Acetyl-CoA C-acyltransferase (POT1), Candida albicans [A0A1D8PRL6]

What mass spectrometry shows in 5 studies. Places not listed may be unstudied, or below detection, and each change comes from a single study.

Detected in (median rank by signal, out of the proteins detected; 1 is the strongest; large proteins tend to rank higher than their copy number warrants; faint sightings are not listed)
  cultured cells; rank 1300 of 3600 (3 studies, 870 to 2100)
  bone marrow-derived macrophages (Mus musculus with Candida albicans); rank 4200 of 9300 (1 study)

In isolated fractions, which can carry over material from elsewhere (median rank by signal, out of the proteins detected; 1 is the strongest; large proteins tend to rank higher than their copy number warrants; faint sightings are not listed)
  cultured cells, mitochondria; rank 56 of 2000 (1 study)

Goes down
  Candida albicans SC5314 cells; YNB-NAG vs YNB minimal medium: 2.1x (n=4)
  Candida albicans SC5314 cells; Lee medium vs YNB minimal medium: 4.3x (n=4)
  Candida albicans SC5314 cells; Spider medium vs YNB minimal medium: 5.7x (n=4)